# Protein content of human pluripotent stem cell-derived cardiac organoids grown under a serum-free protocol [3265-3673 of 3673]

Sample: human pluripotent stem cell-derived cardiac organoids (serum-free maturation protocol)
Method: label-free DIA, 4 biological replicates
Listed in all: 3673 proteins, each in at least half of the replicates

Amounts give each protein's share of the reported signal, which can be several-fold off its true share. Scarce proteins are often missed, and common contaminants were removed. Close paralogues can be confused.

PSME4, Proteasome activator complex subunit 4 [6 ppm]
TOR1B, Torsin-1B [6 ppm]
DOCK7, Dedicator of cytokinesis protein 7 [6 ppm]
TBC1D17, TBC1 domain family member 17 [6 ppm]
PPP1R8, Nuclear inhibitor of protein phosphatase 1 [6 ppm]
NAA40, N-alpha-acetyltransferase 40 [6 ppm]
PGS1, CDP-diacylglycerol--glycerol-3-phosphate 3-phosphatidyltransferase, mitochondrial [5.9 ppm]
MMS19, MMS19 nucleotide excision repair protein homolog [5.9 ppm]
POLR1A, DNA-directed RNA polymerase I subunit RPA1 [5.9 ppm]
EDEM3, ER degradation-enhancing alpha-mannosidase-like protein 3 [5.9 ppm]
TIMMDC1, Complex I assembly factor TIMMDC1, mitochondrial [5.9 ppm]
GTF2B, Transcription initiation factor IIB [5.9 ppm]
AP1G1, AP-1 complex subunit gamma-1 [5.8 ppm]
CCDC134, Coiled-coil domain-containing protein 134 [5.8 ppm]
GALNS, N-acetylgalactosamine-6-sulfatase [5.8 ppm]
GTF3C5, General transcription factor 3C polypeptide 5 [5.8 ppm]
AHCTF1, Protein ELYS [5.8 ppm]
INTS11, Integrator complex subunit 11 [5.8 ppm]
ANKRD1, Ankyrin repeat domain-containing protein 1 [5.8 ppm]
IMPACT, Protein IMPACT [5.8 ppm]
EXOSC4, Exosome complex component RRP41 [5.8 ppm]
RANBP9, Ran-binding protein 9 [5.8 ppm]
ATG5, Autophagy protein 5 [5.8 ppm]
GSTA2, Glutathione S-transferase A2 [5.7 ppm]
LGI2, Leucine-rich repeat LGI family member 2 [5.7 ppm]
NSA2, Ribosome biogenesis protein NSA2 homolog [5.7 ppm]
PRRC2A, Protein PRRC2A [5.7 ppm]
GNL2, Nucleolar GTP-binding protein 2 [5.7 ppm]
EIF4G3, Eukaryotic translation initiation factor 4 gamma 3 [5.7 ppm]
OTUD4, OTU domain-containing protein 4 [5.7 ppm]
AP1B1, AP-1 complex subunit beta-1 [5.7 ppm]
SMPD4, Sphingomyelin phosphodiesterase 4 [5.7 ppm]
GPHN, Gephyrin [5.6 ppm]
TPD52, Tumor protein D52 [5.6 ppm]
KLHL31, Kelch-like protein 31 [5.6 ppm]
DCAF13, DDB1- and CUL4-associated factor 13 [5.6 ppm]
LDLR, Low-density lipoprotein receptor [5.6 ppm]
AAMP, Angio-associated migratory cell protein [5.6 ppm]
EPN2, Epsin-2 [5.6 ppm]
SEC24B, Protein transport protein Sec24B [5.5 ppm]
PRKAG1, 5'-AMP-activated protein kinase subunit gamma-1 [5.5 ppm]
LSAMP, Limbic system-associated membrane protein [5.5 ppm]
GFUS, GDP-L-fucose synthase [5.5 ppm]
CAB39L, Calcium-binding protein 39-like [5.5 ppm]
LZIC, Protein LZIC [5.5 ppm]
PCYT2, Ethanolamine-phosphate cytidylyltransferase [5.5 ppm]
DIS3, Exosome complex exonuclease RRP44 [5.5 ppm]
ROCK1, Rho-associated protein kinase 1 [5.5 ppm]
COA7, Cytochrome c oxidase assembly factor 7 [5.5 ppm]
EPHX1, Epoxide hydrolase 1 [5.5 ppm]
GTPBP10, GTP-binding protein 10 [5.5 ppm]
TRIP11, Thyroid receptor-interacting protein 11 [5.4 ppm]
TPMT, Thiopurine S-methyltransferase [5.4 ppm]
VRK1, Serine/threonine-protein kinase VRK1 [5.4 ppm]
EHMT2, Histone-lysine N-methyltransferase EHMT2 [5.4 ppm]
UBE2Z, Ubiquitin-conjugating enzyme E2 Z [5.4 ppm]
PCID2, PCI domain-containing protein 2 [5.4 ppm]
L3HYPDH, Trans-3-hydroxy-L-proline dehydratase [5.4 ppm]
XPC, DNA repair protein complementing XP-C cells [5.4 ppm]
CORO7, Coronin-7 [5.4 ppm]
RASA1, Ras GTPase-activating protein 1 [5.4 ppm]
USP15, Ubiquitin carboxyl-terminal hydrolase 15 [5.4 ppm]
COG6, Conserved oligomeric Golgi complex subunit 6 [5.4 ppm]
NOSIP, Nitric oxide synthase-interacting protein [5.3 ppm]
ASCC3, Activating signal cointegrator 1 complex subunit 3 [5.3 ppm]
GID8, Glucose-induced degradation protein 8 homolog [5.3 ppm]
USP24, Ubiquitin carboxyl-terminal hydrolase 24 [5.3 ppm]
PTPMT1, Phosphatidylglycerophosphatase and protein-tyrosine phosphatase 1 [5.3 ppm]
ATP2C1, Calcium-transporting ATPase type 2C member 1 [5.3 ppm]
SMC2, Structural maintenance of chromosomes protein 2 [5.3 ppm]
TSSC4, U5 small nuclear ribonucleoprotein TSSC4 [5.3 ppm]
SCYL2, SCY1-like protein 2 [5.2 ppm]
INTS1, Integrator complex subunit 1 [5.2 ppm]
STK24, Serine/threonine-protein kinase 24 [5.2 ppm]
BAZ1A, Bromodomain adjacent to zinc finger domain protein 1A [5.2 ppm]
IGF2, Insulin-like growth factor 2 [5.2 ppm]
MTX3, Metaxin-3 [5.2 ppm]
SEC24A, Protein transport protein Sec24A [5.2 ppm]
ARFGEF2, Brefeldin A-inhibited guanine nucleotide-exchange protein 2 [5.1 ppm]
CLPTM1L, Lipid scramblase CLPTM1L [5.1 ppm]
NCBP3, Nuclear cap-binding protein subunit 3 [5.1 ppm]
MYO9B, Unconventional myosin-IXb [5.1 ppm]
TTC38, Tetratricopeptide repeat protein 38 [5.1 ppm]
GTF3C1, General transcription factor 3C polypeptide 1 [5.1 ppm]
ARRB1, Beta-arrestin-1 [5.1 ppm]
ARL10, ADP-ribosylation factor-like protein 10 [5.1 ppm]
ENPP4, Bis(5'-adenosyl)-triphosphatase ENPP4 [5.1 ppm]
SLC38A10, Solute carrier family 38 member 10 [5.1 ppm]
DERA, Deoxyribose-phosphate aldolase [5.1 ppm]
DNAJB5, DnaJ homolog subfamily B member 5 [5.1 ppm]
VPS11, Vacuolar protein sorting-associated protein 11 homolog [5 ppm]
NHERF2, Na(+)/H(+) exchange regulatory cofactor NHE-RF2 [5 ppm]
ITPR1, Inositol 1,4,5-trisphosphate-gated calcium channel ITPR1 [5 ppm]
MEPCE, 7SK snRNA methylphosphate capping enzyme [5 ppm]
LRRC10, Leucine-rich repeat-containing protein 10 [5 ppm]
CCDC167, Coiled-coil domain-containing protein 167 [5 ppm]
MMP11, Stromelysin-3 [5 ppm]
STAU2, Double-stranded RNA-binding protein Staufen homolog 2 [5 ppm]
MCUR1, Mitochondrial calcium uniporter regulator 1 [4.9 ppm]
OLFML2A, Olfactomedin-like protein 2A [4.9 ppm]
PITHD1, PITH domain-containing protein 1 [4.9 ppm]
INTS5, Integrator complex subunit 5 [4.9 ppm]
GATAD2B, Transcriptional repressor p66-beta [4.9 ppm]
PPM1K, Protein phosphatase Mn(2+)-dependent 1K [4.9 ppm]
PHIP, PH-interacting protein [4.9 ppm]
NT5C3A, Cytosolic 5'-nucleotidase 3A [4.8 ppm]
WDFY1, WD repeat and FYVE domain-containing protein 1 [4.8 ppm]
HSPA12A, Heat shock 70 kDa protein 12A [4.8 ppm]
WARS2, Tryptophan--tRNA ligase, mitochondrial [4.8 ppm]
PRKD2, Serine/threonine-protein kinase D2 [4.8 ppm]
LIMS2, LIM and senescent cell antigen-like-containing domain protein 2 [4.8 ppm]
EXOSC10, Exosome complex component 10 [4.8 ppm]
CYP1B1, Cytochrome P450 1B1 [4.8 ppm]
NIPBL, Nipped-B-like protein [4.7 ppm]
DNAJB2, DnaJ homolog subfamily B member 2 [4.7 ppm]
LRRC1, Leucine-rich repeat-containing protein 1 [4.7 ppm]
GATC, Glutamyl-tRNA(Gln) amidotransferase subunit C, mitochondrial [4.7 ppm]
LDHD, Probable D-lactate dehydrogenase, mitochondrial [4.7 ppm]
ARIH2, E3 ubiquitin-protein ligase ARIH2 [4.7 ppm]
DPYD, Dihydropyrimidine dehydrogenase [NADP(+)] [4.7 ppm]
APPL1, DCC-interacting protein 13-alpha [4.7 ppm]
PDCD2L, Programmed cell death protein 2-like [4.7 ppm]
TMOD3, Tropomodulin-3 [4.7 ppm]
TXNDC15, Thioredoxin domain-containing protein 15 [4.6 ppm]
SCN5A, Sodium channel protein type 5 subunit alpha [4.6 ppm]
MPG, DNA-3-methyladenine glycosylase [4.6 ppm]
SPOCK1, Testican-1 [4.6 ppm]
TRIP13, Pachytene checkpoint protein 2 homolog [4.6 ppm]
AKAP6, A-kinase anchor protein 6 [4.6 ppm]
CMTR1, Cap-specific mRNA (nucleoside-2'-O-)-methyltransferase 1 [4.6 ppm]
HEBP2, Heme-binding protein 2 [4.6 ppm]
DENND5B, DENN domain-containing protein 5B [4.6 ppm]
ZFPL1, Zinc finger protein-like 1 [4.6 ppm]
EIF2B2, Translation initiation factor eIF2B subunit beta [4.5 ppm]
ADAMTS9, A disintegrin and metalloproteinase with thrombospondin motifs 9 [4.5 ppm]
AKT1, RAC-alpha serine/threonine-protein kinase [4.5 ppm]
PPCS, Phosphopantothenate--cysteine ligase [4.5 ppm]
RAP2A, Ras-related protein Rap-2a [4.5 ppm]
PGM2L1, Glucose 1,6-bisphosphate synthase [4.5 ppm]
ATF7IP, Activating transcription factor 7-interacting protein 1 [4.5 ppm]
IVNS1ABP, Influenza virus NS1A-binding protein [4.5 ppm]
VCPIP1, Deubiquitinating protein VCPIP1 [4.5 ppm]
MYPN, Myopalladin [4.5 ppm]
CHD2, Chromodomain-helicase-DNA-binding protein 2 [4.5 ppm]
VPS51, Vacuolar protein sorting-associated protein 51 homolog [4.4 ppm]
FIBP, Acidic fibroblast growth factor intracellular-binding protein [4.4 ppm]
SHOC2, Leucine-rich repeat protein SHOC-2 [4.4 ppm]
ANOS1, Anosmin-1 [4.4 ppm]
DECR2, Peroxisomal 2,4-dienoyl-CoA reductase [(3E)-enoyl-CoA-producing] [4.4 ppm]
TRMT1, tRNA (guanine(26)-N(2))-dimethyltransferase [4.4 ppm]
FXN, Frataxin, mitochondrial [4.4 ppm]
CEP170, Centrosomal protein of 170 kDa [4.4 ppm]
GDPD1, Lysophospholipase D GDPD1 [4.4 ppm]
ZZEF1, Zinc finger ZZ-type and EF-hand domain-containing protein 1 [4.4 ppm]
PPP4R3A, Serine/threonine-protein phosphatase 4 regulatory subunit 3A [4.4 ppm]
TANC1, Protein TANC1 [4.3 ppm]
PPP4R1, Serine/threonine-protein phosphatase 4 regulatory subunit 1 [4.3 ppm]
PIK3C3, Phosphatidylinositol 3-kinase catalytic subunit type 3 [4.3 ppm]
RRP7A, Ribosomal RNA-processing protein 7 homolog A [4.3 ppm]
TTYH3, Protein tweety homolog 3 [4.3 ppm]
HACD1, Very-long-chain (3R)-3-hydroxyacyl-CoA dehydratase 1 [4.3 ppm]
CC2D1A, Coiled-coil and C2 domain-containing protein 1A [4.2 ppm]
LTN1, E3 ubiquitin-protein ligase listerin [4.2 ppm]
GNPAT, Dihydroxyacetone phosphate acyltransferase [4.2 ppm]
CRK, Adapter molecule crk [4.2 ppm]
PDSS2, All trans-polyprenyl-diphosphate synthase PDSS2 [4.2 ppm]
TNKS1BP1, 182 kDa tankyrase-1-binding protein [4.2 ppm]
TAF9B, Transcription initiation factor TFIID subunit 9B [4.2 ppm]
CHD7, Chromodomain-helicase-DNA-binding protein 7 [4.2 ppm]
FRAS1, Extracellular matrix organizing protein FRAS1 [4.2 ppm]
CTDSPL2, CTD small phosphatase-like protein 2 [4.1 ppm]
GGT1/GGT3P, Glutathione hydrolase 1 proenzyme [4.1 ppm]
POMGNT2, Protein O-linked-mannose beta-1,4-N-acetylglucosaminyltransferase 2 [4.1 ppm]
POP1, Ribonucleases P/MRP protein subunit POP1 [4.1 ppm]
EPHX2, Bifunctional epoxide hydrolase 2 [4.1 ppm]
NECAP1, Adaptin ear-binding coat-associated protein 1 [4.1 ppm]
INF2, Inverted formin-2 [4.1 ppm]
OCRL, Inositol polyphosphate 5-phosphatase OCRL [4 ppm]
EDC3, Enhancer of mRNA-decapping protein 3 [4 ppm]
COMMD5, COMM domain-containing protein 5 [4 ppm]
ABR, Active breakpoint cluster region-related protein [4 ppm]
TGFB2, Transforming growth factor beta-2 proprotein [4 ppm]
MALT1, Mucosa-associated lymphoid tissue lymphoma translocation protein 1 [4 ppm]
MAPK14, Mitogen-activated protein kinase 14 [4 ppm]
DDX28, Probable ATP-dependent RNA helicase DDX28 [4 ppm]
VIPAS39, Spermatogenesis-defective protein 39 homolog [4 ppm]
NFIB, Nuclear factor 1 B-type [4 ppm]
DCPS, m7GpppX diphosphatase [4 ppm]
EFNB3, Ephrin-B3 [4 ppm]
MDN1, Midasin [4 ppm]
WASHC1/WASH3P/WASH2P/…, WASH complex subunit 1 [4 ppm]
ITM2C, Integral membrane protein 2C [4 ppm]
MON2, Protein MON2 homolog [4 ppm]
FYCO1, FYVE and coiled-coil domain-containing protein 1 [3.9 ppm]
MYO1D, Unconventional myosin-Id [3.9 ppm]
NCEH1, Neutral cholesterol ester hydrolase 1 [3.9 ppm]
MED4, Mediator of RNA polymerase II transcription subunit 4 [3.9 ppm]
MBLAC2, Acyl-coenzyme A thioesterase MBLAC2 [3.9 ppm]
RRAGA, Ras-related GTP-binding protein A [3.9 ppm]
IGSF3, Immunoglobulin superfamily member 3 [3.9 ppm]
FAF1, FAS-associated factor 1 [3.9 ppm]
AMACR, Alpha-methylacyl-CoA racemase [3.9 ppm]
PIK3C2A, Phosphatidylinositol 4-phosphate 3-kinase C2 domain-containing subunit alpha [3.8 ppm]
SLC25A19, Mitochondrial thiamine pyrophosphate carrier [3.8 ppm]
TP53I3, Quinone oxidoreductase PIG3 [3.8 ppm]
PAWR, PRKC apoptosis WT1 regulator protein [3.8 ppm]
PRP4K, Serine/threonine-protein kinase PRP4 homolog [3.8 ppm]
MAOB, Amine oxidase [flavin-containing] B [3.8 ppm]
HYKK, Hydroxylysine kinase [3.8 ppm]
UBE3C, Ubiquitin-protein ligase E3C [3.8 ppm]
UBP1, Upstream-binding protein 1 [3.8 ppm]
ADCY6, Adenylate cyclase type 6 [3.7 ppm]
RBM15B, Putative RNA-binding protein 15B [3.7 ppm]
ATP1A3, Sodium/potassium-transporting ATPase subunit alpha-3 [3.7 ppm]
OVCA2, Esterase OVCA2 [3.7 ppm]
CHPF2, Chondroitin sulfate glucuronyltransferase [3.7 ppm]
USE1, Vesicle transport protein USE1 [3.7 ppm]
DIDO1, Death-inducer obliterator 1 [3.7 ppm]
ISCU, Iron-sulfur cluster assembly enzyme ISCU [3.7 ppm]
DHX16, Pre-mRNA-splicing factor ATP-dependent RNA helicase DHX16 [3.6 ppm]
CASZ1, Zinc finger protein castor homolog 1 [3.6 ppm]
AKAP8, A-kinase anchor protein 8 [3.6 ppm]
PUM1, Pumilio homolog 1 [3.6 ppm]
VANGL2, Vang-like protein 2 [3.6 ppm]
LARP4B, La-related protein 4B [3.6 ppm]
MIOS, GATOR2 complex protein MIOS [3.6 ppm]
MYO5A, Unconventional myosin-Va [3.5 ppm]
SRBD1, S1 RNA-binding domain-containing protein 1 [3.5 ppm]
TBC1D5, TBC1 domain family member 5 [3.5 ppm]
KIF3C, Kinesin-like protein KIF3C [3.5 ppm]
ITCH, E3 ubiquitin-protein ligase Itchy homolog [3.4 ppm]
EXOSC2, Exosome complex component RRP4 [3.4 ppm]
RRP9, U3 small nucleolar RNA-interacting protein 2 [3.4 ppm]
TRIM71, E3 ubiquitin-protein ligase TRIM71 [3.4 ppm]
THBS4, Thrombospondin-4 [3.4 ppm]
FBXO3, F-box only protein 3 [3.4 ppm]
DIAPH1, Protein diaphanous homolog 1 [3.3 ppm]
COG4, Conserved oligomeric Golgi complex subunit 4 [3.3 ppm]
GRIPAP1, GRIP1-associated protein 1 [3.3 ppm]
CCDC9B, Coiled-coil domain-containing protein 9B [3.3 ppm]
LACTB2, Endoribonuclease LACTB2 [3.3 ppm]
VPS13A, Intermembrane lipid transfer protein VPS13A [3.3 ppm]
ATP1A2, Sodium/potassium-transporting ATPase subunit alpha-2 [3.3 ppm]
REPS1, RalBP1-associated Eps domain-containing protein 1 [3.3 ppm]
TSR1, Pre-rRNA-processing protein TSR1 homolog [3.3 ppm]
NDC1, Nucleoporin NDC1 [3.3 ppm]
EXOSC9, Exosome complex component RRP45 [3.3 ppm]
GSTT2/GSTT2B, Glutathione S-transferase theta-2 [3.3 ppm]
CEP41, Centrosomal protein of 41 kDa [3.3 ppm]
ERBIN, Erbin [3.2 ppm]
ATXN2, Ataxin-2 [3.2 ppm]
WDR36, WD repeat-containing protein 36 [3.2 ppm]
EXTL2, Exostosin-like 2 [3.2 ppm]
FAM118B, Protein FAM118B [3.2 ppm]
F13A1, Coagulation factor XIII A chain [3.2 ppm]
ARHGEF40, Rho guanine nucleotide exchange factor 40 [3.2 ppm]
MTHFR, Methylenetetrahydrofolate reductase (NADPH) [3.1 ppm]
CAVIN2, Caveolae-associated protein 2 [3.1 ppm]
OGFR, Opioid growth factor receptor [3.1 ppm]
XPO4, Exportin-4 [3.1 ppm]
ADO, 2-aminoethanethiol dioxygenase [3.1 ppm]
NUP50, Nuclear pore complex protein Nup50 [3.1 ppm]
SMAP, Small acidic protein [3.1 ppm]
MTUS2, Microtubule-associated tumor suppressor candidate 2 [3.1 ppm]
PRKD1, Serine/threonine-protein kinase D1 [3.1 ppm]
CDC16, Cell division cycle protein 16 homolog [3 ppm]
THEM6, Protein THEM6 [3 ppm]
UPF2, Regulator of nonsense transcripts 2 [3 ppm]
TMEM201, Transmembrane protein 201 [3 ppm]
MUL1, Mitochondrial ubiquitin ligase activator of NFKB 1 [3 ppm]
ARID2, AT-rich interactive domain-containing protein 2 [3 ppm]
PLCB4, 1-phosphatidylinositol 4,5-bisphosphate phosphodiesterase beta-4 [3 ppm]
SLC27A3, Long-chain fatty acid transport protein 3 [3 ppm]
TRIAP1, TP53-regulated inhibitor of apoptosis 1 [3 ppm]
CPQ, Carboxypeptidase Q [2.9 ppm]
USP13, Ubiquitin carboxyl-terminal hydrolase 13 [2.9 ppm]
SLC27A4, Long-chain fatty acid transport protein 4 [2.9 ppm]
MALSU1, Mitochondrial assembly of ribosomal large subunit protein 1 [2.9 ppm]
GNL3L, Guanine nucleotide-binding protein-like 3-like protein [2.9 ppm]
WAPL, Wings apart-like protein homolog [2.9 ppm]
PPP6R1, Serine/threonine-protein phosphatase 6 regulatory subunit 1 [2.9 ppm]
DVL3, Segment polarity protein dishevelled homolog DVL-3 [2.9 ppm]
PI4KA, Phosphatidylinositol 4-kinase alpha [2.9 ppm]
STARD13, StAR-related lipid transfer protein 13 [2.8 ppm]
ENGASE, Cytosolic endo-beta-N-acetylglucosaminidase [2.8 ppm]
MED1, Mediator of RNA polymerase II transcription subunit 1 [2.8 ppm]
UBR1, E3 ubiquitin-protein ligase UBR1 [2.8 ppm]
NAA30, N-alpha-acetyltransferase 30 [2.8 ppm]
MCM3AP, Germinal-center associated nuclear protein [2.8 ppm]
DUSP23, Dual specificity protein phosphatase 23 [2.8 ppm]
GEMIN5, Gem-associated protein 5 [2.8 ppm]
ABCC1, Multidrug resistance-associated protein 1 [2.8 ppm]
KLHL22, Kelch-like protein 22 [2.7 ppm]
PPT1, Palmitoyl-protein thioesterase 1 [2.7 ppm]
UBR5, E3 ubiquitin-protein ligase UBR5 [2.7 ppm]
ANTXR2, Anthrax toxin receptor 2 [2.7 ppm]
ARHGEF12, Rho guanine nucleotide exchange factor 12 [2.7 ppm]
ARB2A, Cotranscriptional regulator ARB2A [2.7 ppm]
SERPINB1, Leukocyte elastase inhibitor [2.6 ppm]
MAGED1, Melanoma-associated antigen D1 [2.6 ppm]
AIDA, Axin interactor, dorsalization-associated protein [2.6 ppm]
TRIP6, Thyroid receptor-interacting protein 6 [2.6 ppm]
RPAP3, RNA polymerase II-associated protein 3 [2.6 ppm]
TRAPPC4, Trafficking protein particle complex subunit 4 [2.6 ppm]
HEPH, Hephaestin [2.6 ppm]
DCTD, Deoxycytidylate deaminase [2.5 ppm]
EIF2AK4, eIF-2-alpha kinase GCN2 [2.5 ppm]
SMIM12, Small integral membrane protein 12 [2.5 ppm]
ANKZF1, tRNA endonuclease ANKZF1 [2.5 ppm]
RABL6, Rab-like protein 6 [2.5 ppm]
NF1, Neurofibromin [2.5 ppm]
BMPER, BMP-binding endothelial regulator protein [2.5 ppm]
SARDH, Sarcosine dehydrogenase, mitochondrial [2.4 ppm]
MED23, Mediator of RNA polymerase II transcription subunit 23 [2.4 ppm]
KDM2A, Lysine-specific demethylase 2A [2.4 ppm]
CUL7, Cullin-7 [2.4 ppm]
INTS3, Integrator complex subunit 3 [2.4 ppm]
MBD2, Methyl-CpG-binding domain protein 2 [2.4 ppm]
TRAF2, TNF receptor-associated factor 2 [2.4 ppm]
TDP2, Tyrosyl-DNA phosphodiesterase 2 [2.4 ppm]
DPY19L3, Protein C-mannosyl-transferase DPY19L3 [2.4 ppm]
PNPLA8, Calcium-independent phospholipase A2-gamma [2.3 ppm]
TMEM259, Membralin [2.3 ppm]
ARFGAP3, ADP-ribosylation factor GTPase-activating protein 3 [2.3 ppm]
ABCB8, Mitochondrial potassium channel ATP-binding subunit [2.3 ppm]
SNCA, Alpha-synuclein [2.3 ppm]
EFR3A, Protein EFR3 homolog A [2.3 ppm]
TRRAP, Transformation/transcription domain-associated protein [2.3 ppm]
METTL13, eEF1A lysine and N-terminal methyltransferase [2.3 ppm]
RABEP1, Rab GTPase-binding effector protein 1 [2.3 ppm]
GNE, Bifunctional UDP-N-acetylglucosamine 2-epimerase/N-acetylmannosamine kinase [2.2 ppm]
TNS3, Tensin-3 [2.2 ppm]
FAM120B, Constitutive coactivator of peroxisome proliferator-activated receptor gamma [2.2 ppm]
SAP30BP, SAP30-binding protein [2.2 ppm]
CEMIP2, Cell surface hyaluronidase CEMIP2 [2.2 ppm]
PRKG1, cGMP-dependent protein kinase 1 [2.2 ppm]
UTP20, Small subunit processome component 20 homolog [2.2 ppm]
SLC35B2, Adenosine 3'-phospho 5'-phosphosulfate transporter 1 [2.1 ppm]
MTR, Methionine synthase [2.1 ppm]
IRF2BP2, Interferon regulatory factor 2-binding protein 2 [2.1 ppm]
ADHFE1, Hydroxyacid-oxoacid transhydrogenase, mitochondrial [2.1 ppm]
MOCS3, Adenylyltransferase and sulfurtransferase MOCS3 [2.1 ppm]
TRAF6, TNF receptor-associated factor 6 [2.1 ppm]
TRIM25, E3 ubiquitin/ISG15 ligase TRIM25 [2.1 ppm]
MYD88, Myeloid differentiation primary response protein MyD88 [2.1 ppm]
TRIM33, E3 ubiquitin-protein ligase TRIM33 [2.1 ppm]
PTPA, Serine/threonine-protein phosphatase 2A activator [2.1 ppm]
RFC1, Replication factor C subunit 1 [2 ppm]
MMAA, Methylmalonic aciduria type A protein, mitochondrial [2 ppm]
VIRMA, Protein virilizer homolog [2 ppm]
GREM1, Gremlin-1 [2 ppm]
COMMD1, COMM domain-containing protein 1 [2 ppm]
PIK3R4, Phosphoinositide 3-kinase regulatory subunit 4 [2 ppm]
GTPBP3, 5-taurinomethyluridine-[tRNA] synthase subunit GTPB3, mitochondrial [2 ppm]
PIH1D1, PIH1 domain-containing protein 1 [2 ppm]
DDI2, Protein DDI1 homolog 2 [2 ppm]
TRMU, Mitochondrial tRNA-specific 2-thiouridylase 1 [2 ppm]
HECTD3, E3 ubiquitin-protein ligase HECTD3 [1.9 ppm]
WASHC2C, WASH complex subunit 2C [1.9 ppm]
LGALS8, Galectin-8 [1.9 ppm]
ATP6V1C1, V-type proton ATPase subunit C 1 [1.9 ppm]
LPL, Lipoprotein lipase [1.8 ppm]
TRAPPC11, Trafficking protein particle complex subunit 11 [1.8 ppm]
NT5DC3, 5'-nucleotidase domain-containing protein 3 [1.8 ppm]
LRRC39, Leucine-rich repeat-containing protein 39 [1.8 ppm]
ARID1B, AT-rich interactive domain-containing protein 1B [1.8 ppm]
CWF19L1, CWF19-like protein 1 [1.8 ppm]
RALGAPA1, Ral GTPase-activating protein subunit alpha-1 [1.8 ppm]
EPN1, Epsin-1 [1.8 ppm]
COG1, Conserved oligomeric Golgi complex subunit 1 [1.8 ppm]
ABTB2, Ankyrin repeat and BTB/POZ domain-containing protein 2 [1.7 ppm]
NOC3L, Nucleolar complex protein 3 homolog [1.7 ppm]
CADM4, Cell adhesion molecule 4 [1.7 ppm]
MMP1, Interstitial collagenase [1.7 ppm]
CCDC80, Coiled-coil domain-containing protein 80 [1.6 ppm]
CCDC8, Coiled-coil domain-containing protein 8 [1.5 ppm]
DMAC2L, ATP synthase subunit s, mitochondrial [1.4 ppm]
DNAJC16, DnaJ homolog subfamily C member 16 [1.4 ppm]
MPDZ, Multiple PDZ domain protein [1.4 ppm]
WASHC4, WASH complex subunit 4 [1.3 ppm]
HGH1, Protein HGH1 homolog [1.3 ppm]
VWA1, von Willebrand factor A domain-containing protein 1 [1.3 ppm]
ARMC10, Armadillo repeat-containing protein 10 [1.3 ppm]
SMYD3, Histone-lysine N-methyltransferase SMYD3 [1.2 ppm]
RABGAP1L, Rab GTPase-activating protein 1-like [1.2 ppm]
TAF6, Transcription initiation factor TFIID subunit 6 [1.2 ppm]
DHX29, ATP-dependent RNA helicase DHX29 [1.2 ppm]
HBS1L, HBS1-like protein [1.2 ppm]
BSCL2, Seipin [1.2 ppm]
ARHGEF11, Rho guanine nucleotide exchange factor 11 [1.2 ppm]
NUDT1, Oxidized purine nucleoside triphosphate hydrolase [1.2 ppm]
GRK2, Beta-adrenergic receptor kinase 1 [1.2 ppm]
CDK7, Cyclin-dependent kinase 7 [1.1 ppm]
EML2, Echinoderm microtubule-associated protein-like 2 [1.1 ppm]
RIPOR1, Rho family-interacting cell polarization regulator 1 [1.1 ppm]
DAGLB, Diacylglycerol lipase-beta [1.1 ppm]
PLCL2, Inactive phospholipase C-like protein 2 [1 ppm]
ASPSCR1, Tether containing UBX domain for GLUT4 [0.94 ppm]
ACOT11, Acyl-coenzyme A thioesterase 11 [0.93 ppm]
DHFR, Dihydrofolate reductase [0.91 ppm]
DICER1, Endoribonuclease Dicer [0.85 ppm]
NRP2, Neuropilin-2 [0.71 ppm]
ARMC6, Armadillo repeat-containing protein 6 [0.68 ppm]
FBXW8, F-box/WD repeat-containing protein 8 [0.65 ppm]
TBPL1, TATA box-binding protein-like 1 [0.64 ppm]
ZFYVE16, Zinc finger FYVE domain-containing protein 16 [0.57 ppm]
GPAT3, Glycerol-3-phosphate acyltransferase 3 [0.52 ppm]
FAM169A, Soluble lamin-associated protein of 75 kDa [0.48 ppm]
KIAA0319L, Dyslexia-associated protein KIAA0319-like protein [0.31 ppm]